## Compounds identified in an ethanol extract of jasmine green tea (Camellia sinensis)

A commercial jasmine-scented green tea was extracted with ethanol and analysed by reversed-phase liquid chromatography with tandem mass spectrometry in positive ion mode. Compounds were named by matching fragment spectra to reference libraries. Green tea is made from leaves that are heated soon after picking, which stops oxidation of their catechins.

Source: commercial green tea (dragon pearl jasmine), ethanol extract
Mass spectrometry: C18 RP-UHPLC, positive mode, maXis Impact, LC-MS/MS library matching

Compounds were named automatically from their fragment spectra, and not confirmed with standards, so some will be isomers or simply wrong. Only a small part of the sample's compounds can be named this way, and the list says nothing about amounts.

5'-Deoxy-5'-(methylsulfinyl)adenosine
Phenylalanine
Theobromine
Tryptophan
Tyrosine

The identifications are mostly aromatic amino acids plus the methylxanthine theobromine, a minor purine alkaloid of tea leaves that is related to caffeine. Caffeine and the catechins, the main tea compounds, are not among these matches, so this short list says nothing about which compounds are most abundant.